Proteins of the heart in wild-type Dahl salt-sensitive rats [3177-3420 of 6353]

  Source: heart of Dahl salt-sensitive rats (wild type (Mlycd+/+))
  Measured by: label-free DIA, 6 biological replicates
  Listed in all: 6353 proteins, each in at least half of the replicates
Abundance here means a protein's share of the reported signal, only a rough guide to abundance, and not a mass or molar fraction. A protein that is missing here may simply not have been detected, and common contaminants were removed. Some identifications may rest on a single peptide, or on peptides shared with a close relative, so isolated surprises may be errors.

| symbol | description | share (ppm) |
| --- | --- | --- |
| D3ZS75 | NADH dehydrogenase [ubiquinone] 1 subunit C1, mitochondrial | 8.1 |
| Galk2 | N-acetylgalactosamine kinase | 8.1 |
| Nubpl | Nucleotide binding protein-like | 8.1 |
| Ap3s2 | Adaptor related protein complex 3 subunit sigma 2 | 8.1 |
| Slc3a2 | Amino acid transporter heavy chain SLC3A2 | 8.1 |
| Plac9 | Placenta associated 9 | 8.1 |
| Mink1 | Misshapen-like kinase 1 | 8.1 |
| Oxnad1 | Oxidoreductase NAD-binding domain containing 1 | 8.1 |
| Mgp | Matrix Gla protein | 8.1 |
| Trmt10c | tRNA methyltransferase 10 homolog C | 8.1 |
| Ptbp2 | Polypyrimidine tract-binding protein 2 | 8.1 |
| Ankmy2 | Ankyrin repeat and MYND domain containing 2 | 8.1 |
| Ube2a | Ubiquitin-conjugating enzyme E2A | 8.1 |
| Atp2b2 | Plasma membrane calcium-transporting ATPase 2 | 8.1 |
| Ccar1 | Cell division cycle and apoptosis regulator 1 | 8.1 |
| Rras | Ras-related protein R-Ras | 8.1 |
| Ulk1 | Serine/threonine-protein kinase | 8 |
| Hycc1 | Family with sequence similarity 126, member A | 8 |
| Rig1 | RNA helicase | 8 |
| Gnb5 | Guanine nucleotide-binding protein subunit beta-5 | 8 |
| Npc2 | NPC intracellular cholesterol transporter 2 | 8 |
| Cdc42ep2 | Cdc42 effector protein 2 | 8 |
| Usp13 | Ubiquitin carboxyl-terminal hydrolase | 8 |
| Api5 | Api5 protein | 8 |
| Ripor1 | Rho family-interacting cell polarization regulator 1 | 8 |
| Pip4k2b | Phosphatidylinositol 5-phosphate 4-kinase type-2 beta | 8 |
| Uprt | Uracil phosphoribosyltransferase homolog | 8 |
| Uba6 | E1 ubiquitin-activating enzyme | 7.9 |
| Man2b1 | Alpha-mannosidase | 7.9 |
| Frrs1 | Ferric-chelate reductase 1 | 7.9 |
| Golgb1 | Golgi autoantigen, golgin subfamily b, macrogolgin 1, isoform CRA_c | 7.9 |
| Heg1 | Heart development protein with EGF-like domains 1 | 7.9 |
| Exoc4 | Exocyst complex component 4 | 7.9 |
| Taf15 | TATA-box binding protein associated factor 15 | 7.9 |
| Thy1 | Thy-1 membrane glycoprotein | 7.9 |
| Pml | PML nuclear body scaffold | 7.9 |
| Dgat1 | Diacylglycerol O-acyltransferase 1 | 7.9 |
| Sltm | RCG56631, isoform CRA_d | 7.9 |
| Ears2 | Probable glutamate--tRNA ligase, mitochondrial | 7.9 |
| Eif2b2 | Translation initiation factor eIF2B subunit beta | 7.9 |
| Hcls1 | Hematopoietic cell specific Lyn substrate 1 | 7.9 |
| Vldlr | Very low-density lipoprotein receptor | 7.9 |
| A0A8I6A096 | Vomeronasal type-1 receptor | 7.9 |
| Itfg1 | T-cell immunomodulatory protein | 7.9 |
| F13b | Coagulation factor XIII B chain | 7.9 |
| Rabgap1 | G protein-coupled receptor 21 (Predicted), isoform CRA_a | 7.9 |
| Thtpa | Thiamine-triphosphatase | 7.9 |
| A0A8I6GLQ3 | U4/U6 small nuclear ribonucleoprotein Prp31 | 7.9 |
| G6pdx | Glucose-6-phosphate 1-dehydrogenase | 7.9 |
| Q5XI86 | aminoacyl-tRNA hydrolase | 7.9 |
| A0A8I6ADQ4 | Similar to Est1p-like protein B | 7.9 |
| Nans | N-acetylneuraminate synthase | 7.8 |
| Unc119 | Protein unc-119 homolog A | 7.8 |
| ENSRNOG00000064147 | Histidine--tRNA ligase, cytoplasmic | 7.8 |
| Trip11 | Thyroid hormone receptor interactor 11 | 7.8 |
| Ctr9 | CTR9 homolog, Paf1/RNA polymerase II complex component | 7.8 |
| Dcaf6 | DDB1 and CUL4 associated factor 6 | 7.8 |
| Srprb | Signal recognition particle receptor subunit beta | 7.8 |
| Vps18 | Vacuolar protein sorting-associated protein 18 homolog | 7.8 |
| Gbp7 | Guanylate binding protein 7 | 7.8 |
| Pigt | Phosphatidylinositol glycan anchor biosynthesis, class T | 7.8 |
| Tmx1 | Thioredoxin-related transmembrane protein 1 | 7.8 |
| Ankrd13a | Ankyrin repeat domain 13a | 7.7 |
| Ccdc6 | Coiled-coil domain containing 6 | 7.7 |
| Cfdp1 | Craniofacial development protein 1 | 7.7 |
| A0A8I6AS54 | Heterogeneous nuclear ribonucleoprotein Q acidic domain-containing protein | 7.7 |
| Ubac2 | UBA domain containing 2 | 7.7 |
| Cog4 | Conserved oligomeric Golgi complex subunit 4 | 7.7 |
| Skic2 | Ski2 like RNA helicase | 7.7 |
| Poglut2 | KDEL (Lys-Asp-Glu-Leu) containing 1, isoform CRA_a | 7.7 |
| D4A3X1 | RIKEN cDNA 8030462N17 gene | 7.7 |
| Mcu | Calcium uniporter protein | 7.7 |
| Cox18 | Cytochrome c oxidase assembly factor COX18 | 7.7 |
| Vps33a | Vacuolar protein sorting-associated protein 33A | 7.7 |
| Sacs | Sacsin molecular chaperone | 7.7 |
| Mrps33 | Mitochondrial ribosomal protein S33 | 7.7 |
| Cep170 | Centrosomal protein 170 | 7.7 |
| Elp4 | Elongator complex protein 4 | 7.7 |
| Arfip1 | Arfaptin-1 | 7.7 |
| Pank1 | Pantothenate kinase 1 | 7.7 |
| Babam1 | BRISC and BRCA1-A complex member 1 | 7.7 |
| Sptbn5 | Spectrin, beta, non-erythrocytic 5 | 7.7 |
| Pcid2 | PCI domain-containing protein 2 | 7.7 |
| Bloc1s1 | Biogenesis of lysosome-related organelles complex 1 subunit 1 | 7.7 |
| Cacnb2 | Voltage-dependent L-type calcium channel subunit beta-2 | 7.6 |
| Gucy1b2 | Guanylate cyclase soluble subunit beta-2 | 7.6 |
| Tbc1d13 | TBC1 domain family, member 13 | 7.6 |
| Rsl1d1 | Ribosomal L1 domain-containing protein 1 | 7.6 |
| Gcsh | Glycine cleavage system H protein, mitochondrial | 7.6 |
| Mettl26 | Methyltransferase-like 26 | 7.6 |
| Crlf3 | Cytokine receptor-like factor 3 | 7.6 |
| Larp7 | La-related protein 7 | 7.6 |
| RT1-Bb | Rano class II histocompatibility antigen, B-1 beta chain | 7.6 |
| Enpp3 | Ectonucleotide pyrophosphatase/phosphodiesterase family member 3 | 7.6 |
| Fastkd2 | FAST kinase domain-containing protein 2, mitochondrial | 7.6 |
| C2 | Complement C2 | 7.6 |
| Twf1 | Twinfilin-1 | 7.6 |
| Mknk1 | MAP kinase-interacting serine/threonine-protein kinase 1 | 7.6 |
| Anpep | Aminopeptidase N | 7.6 |
| Fars2 | Phenylalanine--tRNA ligase, mitochondrial | 7.6 |
| Elp2 | Elongator complex protein 2 | 7.6 |
| Ngrn | Neugrin | 7.6 |
| Clns1a | Methylosome subunit pICln | 7.6 |
| Nfkbib | NF-kappa-B inhibitor beta | 7.6 |
| Renbp | N-acylglucosamine 2-epimerase | 7.5 |
| Eif3h | Eukaryotic translation initiation factor 3 subunit H | 7.5 |
| Srp54 | Signal recognition particle subunit SRP54 | 7.5 |
| Eogt | EGF domain-specific O-linked N-acetylglucosamine transferase | 7.5 |
| Arhgef1 | Rho guanine nucleotide exchange factor 1 | 7.5 |
| Zfp326 | Zinc finger protein 326 | 7.5 |
| Vti1a | Vesicle transport through interaction with t-SNAREs homolog 1A | 7.5 |
| Pds5b | Sister chromatid cohesion protein PDS5 homolog B | 7.5 |
| Timm10b | Mitochondrial import inner membrane translocase subunit Tim10 B | 7.5 |
| Gopc | Golgi associated PDZ and coiled-coil motif containing | 7.5 |
| A0A8I6A5E1 | SWI/SNF related, matrix associated, actin dependent regulator of chromatin, subfamily c, member 2 | 7.5 |
| Svip | Small VCP/p97-interacting protein | 7.5 |
| Fam114a2 | Family with sequence similarity 114, member A2 | 7.5 |
| Akap17a | A-kinase anchoring protein 17A | 7.5 |
| Sult1a1 | Sulfotransferase 1A1 | 7.5 |
| Cstf2 | Cleavage stimulation factor, 3' pre-RNA subunit 2 | 7.5 |
| Adamtsl4 | ADAMTS-like protein 4 | 7.5 |
| A0A8I5ZVU1 | Uridine-cytidine kinase | 7.5 |
| Ei24 | Etoposide-induced protein 2.4 homolog | 7.5 |
| Stx7 | Syntaxin-7 | 7.4 |
| Tes | Testin | 7.4 |
| Cnot3 | CCR4-NOT transcription complex, subunit 3 | 7.4 |
| Fam50a | Family with sequence similarity 50, member A | 7.4 |
| Jph1 | Junctophilin | 7.4 |
| Sncg | Gamma-synuclein | 7.4 |
| Gnpat | Dihydroxyacetone phosphate acyltransferase | 7.4 |
| Csnk2b | Casein kinase II subunit beta | 7.4 |
| D4A533 | Transmembrane anterior posterior transformation 1 | 7.4 |
| Lrba | LPS responsive beige-like anchor protein | 7.4 |
| Zc2hc1a | Zinc finger, C2HC-type containing 1A | 7.4 |
| Rab9a | Ras-related protein Rab-9A | 7.4 |
| Lgals3bp | Galectin-3-binding protein | 7.4 |
| Vps52 | Vacuolar protein sorting-associated protein 52 homolog | 7.4 |
| Ppp2r5e | Serine/threonine-protein phosphatase 2A 56 kDa regulatory subunit | 7.4 |
| Atp6v1g2 | V-type proton ATPase subunit G | 7.4 |
| Ccdc9b | Coiled-coil domain containing 9B | 7.4 |
| Cyba | Cytochrome b-245 light chain | 7.4 |
| Plp2 | Proteolipid protein 2 | 7.3 |
| Mrpl27 | Mitochondrial ribosomal protein L27 | 7.3 |
| D4A1A5 | Serine/threonine-protein phosphatase 2A 56 kDa regulatory subunit | 7.3 |
| Trappc13 | Trafficking protein particle complex subunit 13 | 7.3 |
| Q5U2Q3 | Ester hydrolase C11orf54 homolog | 7.3 |
| Cttnbp2nl | CTTNBP2 N-terminal like | 7.3 |
| Cmc2 | COX assembly mitochondrial protein | 7.3 |
| Fmnl1 | Formin-like 1 | 7.3 |
| Adgrl2 | Adhesion G protein-coupled receptor L2 | 7.3 |
| Ppic | Peptidyl-prolyl cis-trans isomerase | 7.3 |
| Map1lc3b | Microtubule-associated protein 1 light chain 3 beta | 7.3 |
| Cmc1 | COX assembly mitochondrial protein | 7.3 |
| Akap12 | A-kinase anchor protein 12 | 7.3 |
| Fundc1 | FUN14 domain-containing protein 1 | 7.3 |
| Coq2 | 4-hydroxybenzoate polyprenyltransferase, mitochondrial | 7.2 |
| Nek9 | NIMA-related kinase 9 | 7.2 |
| Ublcp1 | Ubiquitin-like domain-containing CTD phosphatase 1 | 7.2 |
| Terf2 | Telomeric repeat-binding factor | 7.2 |
| Plod1 | Procollagen-lysine,2-oxoglutarate 5-dioxygenase 1 | 7.2 |
| Rpl37a | Large ribosomal subunit protein eL43 | 7.2 |
| Ccdc90b | Coiled-coil domain-containing protein 90B, mitochondrial | 7.2 |
| Cab39 | Calcium binding protein 39 | 7.2 |
| Nptn | Neuroplastin | 7.2 |
| Myl11 | Myosin regulatory light chain 11 | 7.2 |
| Smarca2 | SWI/SNF related, matrix associated, actin dependent regulator of chromatin, subfamily a, member 2 | 7.2 |
| Lmf2 | Lipase maturation factor 2 | 7.2 |
| Hspbp1 | Hsp70-binding protein 1 | 7.2 |
| A0A8I6GHL9 | Voltage-dependent anion-selective channel protein 1 | 7.2 |
| Lrrc40 | Leucine rich repeat containing 40 | 7.2 |
| Exoc8 | Exocyst complex component 8 | 7.2 |
| Dcaf8 | DDB1- and CUL4-associated factor 8 | 7.2 |
| Evl | Ena/VASP-like protein | 7.2 |
| Mars2 | Methionine--tRNA ligase, mitochondrial | 7.2 |
| Pdp2 | [Pyruvate dehydrogenase [acetyl-transferring]]-phosphatase 2, mitochondrial | 7.1 |
| M6pr | Cation-dependent mannose-6-phosphate receptor | 7.1 |
| Sgpp1 | Sphingosine-1-phosphate phosphatase 1 | 7.1 |
| Ccdc50 | Coiled-coil domain-containing protein 50 | 7.1 |
| Miga2 | Mitoguardin 2 | 7.1 |
| Snap29 | Synaptosomal-associated protein 29 | 7.1 |
| Erg | ETS transcription factor ERG | 7.1 |
| Syap1 | Synapse associated protein 1 | 7.1 |
| Ggt5 | Glutathione hydrolase 5 proenzyme | 7.1 |
| Col5a3 | Collagen type V alpha 3 chain | 7.1 |
| Glipr2 | GLI pathogenesis-related 2 | 7.1 |
| Pon1 | Serum paraoxonase/arylesterase 1 | 7.1 |
| Setx | Senataxin | 7.1 |
| Dnajb12 | DnaJ heat shock protein family (Hsp40) member B12 | 7.1 |
| Glyr1 | Cytokine-like nuclear factor N-PAC | 7.1 |
| Wipi2 | WD repeat domain phosphoinositide-interacting protein 2 | 7.1 |
| Homer2 | Homer protein homolog 2 | 7.1 |
| Nkiras2 | NFKB inhibitor interacting Ras-like 2 | 7 |
| Dmxl2 | Dmx-like 2 | 7 |
| Hs1bp3 | HCLS1 binding protein 3 | 7 |
| Ngly1 | Peptide-N(4)-(N-acetyl-beta-glucosaminyl)asparagine amidase | 7 |
| F9 | Coagulation factor IX | 7 |
| Nufip2 | Nuclear FMR1 interacting protein 2 | 7 |
| Uqcc3 | Ubiquinol-cytochrome-c reductase complex assembly factor 3 | 7 |
| Adh1 | Alcohol dehydrogenase 1 | 7 |
| ENSRNOG00000066380 | Ig-like domain-containing protein | 7 |
| Ago3 | Protein argonaute-3 | 7 |
| Cpsf7 | Cleavage and polyadenylation specificity factor subunit 7 | 7 |
| Dido1 | Death inducer-obliterator 1 | 7 |
| Dop1b | DOP1 leucine zipper like protein B | 7 |
| Larp4b | La ribonucleoprotein 4B | 7 |
| Smu1 | WD40 repeat-containing protein SMU1 | 7 |
| Stbd1 | Starch-binding domain-containing protein 1 | 7 |
| Borcs6 | BLOC-1-related complex subunit 6 | 7 |
| Pald1 | Phosphatase domain containing, paladin 1 | 7 |
| Mettl9 | Methyltransferase like 9 | 6.9 |
| Mmp21 | Matrix metallopeptidase 21 | 6.9 |
| Ppil3 | Peptidyl-prolyl cis-trans isomerase-like 3 | 6.9 |
| Abcc1 | Multidrug resistance-associated protein 1 | 6.9 |
| Rbck1 | RanBP-type and C3HC4-type zinc finger-containing protein 1 | 6.9 |
| Bdh2 | Dehydrogenase/reductase SDR family member 6 | 6.9 |
| Kpna4 | Karyopherin subunit alpha 4 | 6.9 |
| Pde2a | cGMP-dependent 3',5'-cyclic phosphodiesterase | 6.9 |
| Hdac6 | Histone deacetylase 6 | 6.9 |
| Ddx3y | RNA helicase | 6.9 |
| Erich1 | Glutamate-rich 1 | 6.9 |
| Bloc1s5 | Biogenesis of lysosome-related organelles complex 1 subunit 5 | 6.9 |
| Serpina10 | Protein Z-dependent protease inhibitor | 6.9 |
| Pde6d | Retinal rod rhodopsin-sensitive cGMP 3',5'-cyclic phosphodiesterase subunit delta | 6.9 |
| Fam98b | Family with sequence similarity 98, member B | 6.9 |
| Naalad2 | N-acetylated alpha-linked acidic dipeptidase 2 | 6.9 |
| Hif1an | Hif1an protein | 6.9 |
| Coq10b | Coenzyme Q-binding protein COQ10 homolog B, mitochondrial | 6.9 |
| Supt4h1 | Transcription elongation factor SPT4 | 6.9 |
| Prpf40a | Pre-mRNA processing factor 40 homolog A | 6.9 |
| Prrc2b | Proline-rich coiled-coil 2B | 6.9 |
| Nup62 | Nuclear pore glycoprotein p62 | 6.9 |
| Mapk15 | Mitogen-activated protein kinase 15 | 6.9 |
| Mblac1 | Metallo-beta-lactamase domain-containing protein 1 | 6.9 |
| Bid | BH3-interacting domain death agonist | 6.9 |
| Eif2b3 | Translation initiation factor eIF2B subunit gamma | 6.9 |
| Odr4 | Protein odr-4 homolog | 6.9 |
| Tm9sf3 | Transmembrane 9 superfamily member | 6.9 |
| U2af1 | RCG60540, isoform CRA_a | 6.8 |
| Adpgk | ADP-dependent glucokinase | 6.8 |
| Nelfa | Negative elongation factor complex member A | 6.8 |
| Aldh8a1 | Aldehyde dehydrogenase 8 family, member A1 | 6.8 |
| B2RYF6 | CLPTM1 regulator of GABA type A receptor forward trafficking | 6.8 |
| Trappc2l | Trafficking protein particle complex subunit 2-like protein | 6.8 |
| Grk2 | Beta-adrenergic receptor kinase 1 | 6.8 |